**Homo sapiens Protein diaphanous homolog 2 (DIAPH2) [O60879] (entries 1 to 247 of 495)**

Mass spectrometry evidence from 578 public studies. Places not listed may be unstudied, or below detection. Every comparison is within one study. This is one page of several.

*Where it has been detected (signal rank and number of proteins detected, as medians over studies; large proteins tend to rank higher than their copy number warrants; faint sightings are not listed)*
  CA1 region of hippocampus [rank 320 of 5300 (1 study)]
  LNCaP AI cells [rank 630 of 6700 (1 study)]
  THP-1 macrophages (Homo sapiens with Vaccinia virus) [rank 670 of 7200 (1 study)]
  iPSC-derived retinal pigment epithelium [rank 760 of 7600 (1 study)]
  LM2 cells [rank 800 of 7400 (1 study)]
  cultured adipocytes [rank 720 of 6000 (1 study)]
  retinal pigment epithelium [rank 840 of 7100 (1 study)]
  synovial membrane [rank 840 of 7000 (1 study)]
  RPMI 8226 cells [rank 400 of 1600 (1 study)]
  A549-ACE2 cells (Homo sapiens with Severe acute respiratory syndrome-related coronavirus) [rank 900 of 5700 (1 study)]
  stem cell-derived islets [rank 860 of 4700 (1 study)]
  pleura [rank 950 of 5500 (1 study)]
  KBM-7 cells [rank 1200 of 7500 (1 study)]
  germinal vesicle oocytes [rank 1100 of 6000 (1 study)]
  HCCLM3 cells [rank 1100 of 5800 (1 study)]
  Mono-Mac-6 cells [rank 1100 of 6000 (1 study)]
  LS180 cells [rank 1600 of 11000 (1 study)]
  VL-17A cells [rank 1200 of 6100 (1 study)]
  hematopoietic stem cells [rank 900 of 3500 (1 study)]
  iPSC-derived microglia [rank 1100 of 4800 (4 studies, 400 to 2900)]
  PL-21 cells [rank 1200 of 5700 (1 study)]
  SKM-1 cells [rank 1200 of 6000 (1 study)]
  MM6 cells [rank 1200 of 5900 (1 study)]
  prostate cancer organoids [rank 1400 of 7100 (1 study)]
  LS1034 cells [rank 1400 of 7900 (1 study)]
  MDA-MB-231-LM2 cells [rank 1200 of 5600 (1 study)]
  JJN-3 cells [rank 1500 of 8400 (1 study)]
  foreskin fibroblasts [rank 1400 of 7200 (1 study)]
  OCI-AML5 cells [rank 1300 of 5900 (1 study)]
  Kasumi-1 cells [rank 1200 of 5000 (2 studies, 800 to 1700)]
  colorectal cancer organoids [rank 1400 of 6300 (2 studies, 570 to 2200)]
  blood outgrowth endothelial cells [rank 1600 of 8300 (1 study)]
  RS4;11 cells [rank 1300 of 5800 (1 study)]
  2-cell embryo [rank 1400 of 6100 (1 study)]
  kidney tubular epithelial cells [rank 1700 of 9200 (1 study)]
  testis [rank 1400 of 5700 (1 study)]
  bone marrow mesenchymal stem cells [rank 1500 of 7100 (1 study)]
  GP2d cells [rank 1400 of 6200 (1 study)]
  osteoblasts [rank 1600 of 7100 (1 study)]
  ARPE-19 cells [rank 1700 of 8300 (1 study)]
  U937 cells [rank 1400 of 5400 (6 studies, 730 to 2600)]
  heart left ventricle [rank 1400 of 5300 (2 studies, 270 to 2500)]
  low-grade serous ovarian cancer cells [rank 1100 of 3400 (1 study)]
  hippocampus [rank 1300 of 4700 (2 studies, 410 to 2200)]
  fibroblasts (Homo sapiens with human cytomegalovirus) [rank 1600 of 6600 (1 study)]
  MDA-MB-468 cells [rank 1800 of 8200 (2 studies, 1500 to 2000)]
  1BR3-hTERT cells [rank 1700 of 7400 (1 study)]
  midbrain organoids [rank 1600 of 6300 (1 study)]
  A-498 cells [rank 1700 of 7400 (1 study)]
  pancreatic cancer cells [rank 1600 of 6300 (1 study)]
  KM12L4a cells [rank 1500 of 5600 (1 study)]
  SK-MEL-28 cells [rank 2100 of 11000 (1 study)]
  liver spheroids [rank 1600 of 5900 (1 study)]
  synovial fibroblasts [rank 1600 of 6000 (1 study)]
  ME-1 cells [rank 1600 of 5800 (1 study)]
  OCI-Ly1 cells [rank 1900 of 7900 (1 study)]
  HCT-15 cells [rank 1500 of 5400 (1 study)]
  T-ALL cells [rank 1500 of 4800 (2 studies, 750 to 2200)]
  SW480 and SW620 cells [rank 1300 of 3700 (1 study)]
  cardiac endothelial cells [rank 2000 of 8400 (1 study)]
  blood neutrophils [rank 1300 of 3500 (10 studies, middle half 1200 to 1500)]
  mammary epithelial and breast cancer cell lines [rank 1400 of 4300 (1 study)]
  myotubes [rank 1500 of 4800 (1 study)]
  tumor pericytes [rank 1600 of 5600 (1 study)]
  UM-UC-3 cells [rank 1600 of 5200 (1 study)]
  OCI-AML3 cells [rank 1700 of 6000 (1 study)]
  tear fluid [rank 1200 of 3100 (3 studies, 1100 to 2100)]
  MM.1S cells [rank 1800 of 6400 (4 studies, 1100 to 3900)]
  RKO cells [rank 1900 of 7000 (5 studies, 1600 to 2800)]
  monocytes [rank 1300 of 3400 (2 studies, 860 to 1800)]
  embryonic stem cells [rank 2000 of 8100 (4 studies, 1200 to 4400)]
  HFFF2 cells (Homo sapiens with Human betaherpesvirus 5) [rank 1900 of 6800 (1 study)]
  PLB-985 cells [rank 1700 of 5900 (1 study)]
  NCI-H2030 cells [rank 1800 of 6200 (1 study)]
  skeletal muscle myotubes [rank 1400 of 3600 (1 study)]
  osteosarcoma cells [rank 1900 of 7100 (1 study)]
  ML-2 cells [rank 1800 of 5800 (1 study)]
  fibroblasts (Homo sapiens with Murine respirovirus) [rank 2000 of 7300 (1 study)]
  metastatic pancreatic ductal adenocarcinoma tumor [rank 1900 of 7000 (1 study)]
  NALM-6 cells [rank 2100 of 8100 (1 study)]
  OECM-1 cells [rank 1900 of 6700 (1 study)]
  vertebra bone marrow [rank 1800 of 5400 (1 study)]
  liver sinusoidal endothelial cells [rank 2000 of 6800 (1 study)]
  subcutaneous adipose tissue [rank 1500 of 3900 (3 studies, 710 to 3100)]
  NB4 cells [rank 1700 of 4900 (2 studies, 1600 to 1800)]
  1321N1 cells [rank 2500 of 11000 (1 study)]
  breast tumor [rank 1800 of 5700 (2 studies, 100 to 3600)]
  SIG-M5 cells [rank 1900 of 5800 (1 study)]
  mesangial cells [rank 2000 of 6800 (1 study)]
  dermal lymphatic endothelial cells [rank 1700 of 4600 (1 study)]
  OCI-AML2 cells [rank 1900 of 6100 (1 study)]
  HL-60 cells [rank 1900 of 5700 (3 studies, 1900 to 2600)]
  GSC456 glioblastoma stem cells [rank 2100 of 7000 (1 study)]
  endothelial cells [rank 1700 of 4300 (1 study)]
  lung endothelial cells [rank 2400 of 8500 (1 study)]
  placenta barrier model [rank 2100 of 7000 (1 study)]
  SW480 cells [rank 2300 of 7900 (5 studies, 1800 to 4600)]
  endothelial colony forming cells [rank 2300 of 8300 (1 study)]
  colon goblet cells [rank 2100 of 6800 (1 study)]
  nasal mucosa [rank 1600 of 4000 (1 study)]
  TEX cells [rank 2100 of 6800 (1 study)]
  liver endothelial cells [rank 2400 of 8400 (1 study)]
  HEK293 Flp-In cells [rank 2400 of 8400 (1 study)]
  JHOC-5 cells [rank 2200 of 6900 (2 studies, 1600 to 2800)]
  SUM159PT cells [rank 2100 of 6400 (2 studies, 1900 to 2300)]
  HFFF-TERT fibroblasts [rank 2200 of 6900 (2 studies, 1900 to 2500)]
  lentoid bodies [rank 2500 of 8700 (1 study)]
  iPSC-derived myoblasts [rank 2000 of 5700 (1 study)]
  HaCaT cells [rank 2400 of 8400 (1 study)]
  PEO1 cells [rank 2100 of 6300 (1 study)]
  peripheral blood mononuclear cells [rank 2100 of 6300 (3 studies, 1500 to 3000)]
  HFFF-TERT fibroblasts (Homo sapiens with Vaccinia virus) [rank 2200 of 6900 (2 studies, 2000 to 2500)]
  fibroblasts [rank 2300 of 7300 (3 studies, 2000 to 4400)]
  lung [rank 2100 of 5800 (5 studies, 1900 to 4500)]
  kidney endothelial cells [rank 2500 of 8500 (1 study)]
  sputum [rank 1400 of 2600 (1 study)]
  microglia [rank 2300 of 7200 (1 study)]
  esophagus [rank 2100 of 5800 (3 studies, 1000 to 2200)]
  prostate tumor orthograft (Homo sapiens with Mus musculus) [rank 1500 of 3000 (1 study)]
  AsPC-1 cells [rank 2000 of 5300 (2 studies, 1800 to 2200)]
  aortic endothelial cells [rank 2200 of 6100 (2 studies, 1400 to 2900)]
  valve interstitial cells [rank 2400 of 7600 (1 study)]
  skeletal muscle [rank 1900 of 4600 (2 studies, 900 to 2900)]
  HFFF-TERT fibroblasts (Homo sapiens with human cytomegalovirus) [rank 2100 of 5800 (1 study)]
  HFFF-TERT fibroblasts (Homo sapiens with Human betaherpesvirus 5) [rank 2400 of 7000 (2 studies, 1800 to 2900)]
  MOLM-13 cells [rank 2500 of 7600 (2 studies, 1600 to 3400)]
  pancreatic tumor [rank 2600 of 8200 (2 studies, 2300 to 2900)]
  thoracic aorta [rank 2300 of 6800 (1 study)]
  AML blasts [rank 2200 of 5800 (2 studies, 1700 to 2600)]
  TIG-3 cells [rank 2300 of 6700 (1 study)]
  bladder cancer cell lines [rank 2000 of 4900 (1 study)]
  KG-1a cells [rank 2200 of 6000 (1 study)]
  MDA-MB-231 cells [rank 2200 of 6000 (16 studies, middle half 2100 to 3400)]
  bone marrow mesenchymal stromal cells [rank 2200 of 5800 (1 study)]
  blastocyst [rank 2200 of 5800 (1 study)]
  SNU-C5 cells (Homo sapiens with Escherichia coli) [rank 2700 of 9100 (1 study)]
  GAMG cells [rank 2400 of 7000 (2 studies, 2400 to 2500)]
  colon organoids [rank 2100 of 5400 (2 studies, 1400 to 2900)]
  giant cell tumor of bone cells [rank 2400 of 7000 (1 study)]
  stem cell-derived cerebral organoids [rank 2200 of 5600 (1 study)]
  SK-MEL-239 cells [rank 2000 of 4700 (1 study)]
  A549-hACE2 cells [rank 2400 of 6700 (1 study)]
  HD-MB03 cells [rank 1900 of 4300 (2 studies, 1700 to 2100)]
  KM12 cells [rank 1900 of 4300 (1 study)]
  neutrophils [rank 1600 of 2900 (5 studies, 1000 to 1800)]
  dermal microvascular endothelial cells [rank 2400 of 6700 (2 studies, 960 to 3900)]
  granulosa cells [rank 2100 of 5200 (2 studies, 2000 to 2300)]
  A549-hACE2 cells (Homo sapiens with Severe acute respiratory syndrome coronavirus 2) [rank 2500 of 6700 (1 study)]
  carotid atherosclerotic plaque [rank 2000 of 4400 (1 study)]
  colorectal tumor [rank 2400 of 6100 (3 studies, 2300 to 3300)]
  visceral adipose tissue [rank 1400 of 2300 (1 study)]
  iPSC-derived macrophages [rank 2600 of 7200 (2 studies, 2200 to 2900)]
  Merkel cell carcinoma xenograft tumor (Homo sapiens with Mus musculus) [rank 3100 of 11000 (1 study)]
  SNU-C5 cells [rank 2800 of 8000 (1 study)]
  EOL-1 cells [rank 2400 of 5900 (1 study)]
  cultured breast cell line [rank 2600 of 6900 (1 study)]
  lung microvascular endothelial cells [rank 2100 of 4600 (1 study)]
  KM12SM cells [rank 2600 of 6700 (1 study)]
  Ewing sarcoma xenograft tumors (Homo sapiens with Mus musculus) [rank 2300 of 5600 (1 study)]
  U-87 MG cells [rank 2800 of 7900 (2 studies, 1900 to 3700)]
  luminal progenitor cells [rank 2400 of 5800 (1 study)]
  MNT-1 cells [rank 2400 of 5800 (2 studies, 1300 to 3400)]
  skin fibroblasts [rank 1900 of 3800 (5 studies, 750 to 2600)]
  sperm [rank 2600 of 6800 (2 studies, 1600 to 3600)]
  cancer-associated fibroblasts [rank 2600 of 6700 (2 studies, 2400 to 2900)]
  Ramos cells [rank 2600 of 6600 (3 studies, 1500 to 2800)]
  BT-549 cells [rank 2700 of 7200 (2 studies, 1500 to 4000)]
  CD34+ hematopoietic stem/progenitor cells [rank 2700 of 7000 (1 study)]
  patient-derived tumoroids [rank 2600 of 6600 (1 study)]
  A549 cells [rank 2700 of 6900 (17 studies, middle half 2400 to 3500)]
  paraganglioma [rank 1900 of 3500 (1 study)]
  PSN1 cells [rank 3100 of 8900 (1 study)]
  A549-ACE2 cells (Homo sapiens with Severe acute respiratory syndrome coronavirus 2) [rank 2500 of 5700 (3 studies, 960 to 3000)]
  T47D cells [rank 2400 of 5600 (1 study)]
  dentate gyrus [rank 2300 of 4900 (1 study)]
  colon mucosa [rank 2200 of 4600 (2 studies, 2100 to 2300)]
  femoral artery [rank 2000 of 3600 (1 study)]
  brain endothelial cells [rank 3000 of 8500 (1 study)]
  HFFF2 cells [rank 2700 of 6700 (1 study)]
  iPSC-derived cardioids [rank 2200 of 4600 (1 study)]
  hTERT RPE-1 cells [rank 2900 of 7800 (2 studies, 1200 to 4600)]
  Jurkat cells [rank 2800 of 7200 (8 studies, middle half 2300 to 3800)]
  THP-1 macrophages [rank 2500 of 5500 (7 studies, 570 to 3900)]
  pericytes (Homo sapiens with Severe acute respiratory syndrome coronavirus 2) [rank 2700 of 6500 (1 study)]
  NCI-H929 cells [rank 3000 of 8500 (1 study)]
  placental villi [rank 1900 of 3200 (1 study)]
  A1847 cells [rank 2200 of 4400 (1 study)]
  THP-1 cells [rank 2600 of 5900 (12 studies, middle half 2000 to 3200)]
  skin [rank 2300 of 4700 (3 studies, 2200 to 2500)]
  liver [rank 2300 of 4900 (15 studies, middle half 1900 to 2800)]
  U1 cells (Homo sapiens with Human immunodeficiency virus 1) [rank 2700 of 6400 (1 study)]
  HEK293T cells (Homo sapiens with Severe acute respiratory syndrome coronavirus 2) [rank 2400 of 5200 (1 study)]
  pericytes (Homo sapiens with Human immunodeficiency virus 1 with Severe acute respiratory syndrome coronavirus 2) [rank 2700 of 6500 (1 study)]
  mesenchymal stem cells [rank 2800 of 6900 (2 studies, 2100 to 3500)]
  PC-3 cells [rank 3000 of 7500 (4 studies, 2500 to 3800)]
  SW620 cells [rank 2800 of 6800 (3 studies, 2200 to 4100)]
  K029A cells [rank 2800 of 6600 (1 study)]
  brain microvascular endothelial cells [rank 2500 of 5300 (3 studies, 2400 to 2900)]
  HT-1080 cells [rank 3200 of 8900 (1 study)]
  ovarian clear cell carcinoma cells [rank 2700 of 6100 (1 study)]
  low-density neutrophils [rank 2000 of 3200 (1 study)]
  D283 Med cells [rank 3400 of 9600 (1 study)]
  mitral valve [rank 1900 of 3000 (1 study)]
  glioblastoma cells [rank 3200 of 8700 (2 studies, 2300 to 4100)]
  pericytes [rank 2800 of 6500 (1 study)]
  right atrium [rank 2500 of 5200 (2 studies, 1900 to 3100)]
  MEL202 R625G-DEG cells [rank 3100 of 7900 (1 study)]
  placental villi (Homo sapiens with Zika virus) [rank 2000 of 3200 (1 study)]
  brown adipocytes [rank 1900 of 3100 (1 study)]
  HUVEC [rank 3000 of 7500 (4 studies, 2900 to 3200)]
  HT-29 cells [rank 3300 of 9100 (3 studies, 750 to 3400)]
  prefrontal cortex [rank 3300 of 8500 (1 study)]
  RCC4 cells [rank 2800 of 6300 (1 study)]
  stem cell-derived cardiomyocyte aggregates [rank 2200 of 4000 (1 study)]
  iPSC-derived cardiac cells [rank 2900 of 6800 (1 study)]
  left atrium [rank 2600 of 5300 (1 study)]
  colon submucosa/wall [rank 1900 of 3000 (1 study)]
  OVCAR-8 cells [rank 2900 of 6600 (1 study)]
  meibomian gland carcinoma cells [rank 2200 of 3800 (1 study)]
  Caco-2 cells [rank 3000 of 7100 (2 studies, 1400 to 4600)]
  dermal fibroblasts [rank 2700 of 5700 (5 studies, 2500 to 3300)]
  SK-BR-3 cells [rank 2700 of 5600 (1 study)]
  WM239A cells [rank 3100 of 7200 (1 study)]
  liver metastasis [rank 3000 of 7000 (1 study)]
  EA.hy926 cells [rank 3200 of 7900 (2 studies)]
  U2OS cells [rank 3100 of 7400 (9 studies, middle half 2600 to 3600)]
  pancreatic neuroendocrine neoplasm [rank 3000 of 7000 (1 study)]
  K562 cells [rank 3300 of 8100 (3 studies, 600 to 5100)]
  HAP1 cells [rank 3100 of 7100 (9 studies, middle half 1600 to 3600)]
  Hs 578T cells [rank 2700 of 5500 (1 study)]
  urinary bladder [rank 2500 of 4600 (1 study)]
  intermediate monocytes [rank 2300 of 4100 (1 study)]
  CD34+ bone marrow cells [rank 2400 of 4100 (1 study)]
  colon [rank 2400 of 4400 (6 studies, 1700 to 3000)]
  transplanted colon organoids [rank 2500 of 4700 (1 study)]
  primary hepatocytes [rank 2700 of 5400 (2 studies, 2100 to 3300)]
  HUVEC-CS cells [rank 2800 of 5900 (1 study)]
  HEK293 cells [rank 3200 of 7300 (19 studies, middle half 2500 to 4100)]
  astrocytes (Homo sapiens with Severe acute respiratory syndrome coronavirus 2) [rank 2800 of 5600 (1 study)]
  pancreas [rank 2900 of 6200 (3 studies, 1600 to 3300)]
  DLD-1 cells [rank 3300 of 7800 (4 studies, 2600 to 4000)]
  A549 cells (Homo sapiens with Influenza B virus) [rank 2700 of 5300 (1 study)]
  THP-1 cells (Homo sapiens with Semliki Forest virus) [rank 2600 of 4900 (1 study)]
  LS174T cells [rank 2900 of 6000 (1 study)]
  UPMM3 cells [rank 2100 of 3200 (1 study)]
  bronchial epithelial cells (Homo sapiens with Severe acute respiratory syndrome-related coronavirus) [rank 2800 of 5400 (1 study)]
  MOLT-4 cells [rank 3000 of 6100 (1 study)]